**GPI8 – GPI-anchor transamidase in Plasmodium falciparum [Q8II76]**

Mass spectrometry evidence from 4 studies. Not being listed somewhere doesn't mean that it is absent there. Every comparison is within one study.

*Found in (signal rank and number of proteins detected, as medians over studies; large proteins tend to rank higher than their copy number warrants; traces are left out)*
- cultured cells	#1500 of 3800 (2 studies, 880 to 2100)
- ookinetes	#960 of 1400 (1 study)
- stage V gametocytes	#1500 of 2300 (1 study)
- gametocytes	#2600 of 4300 (1 study)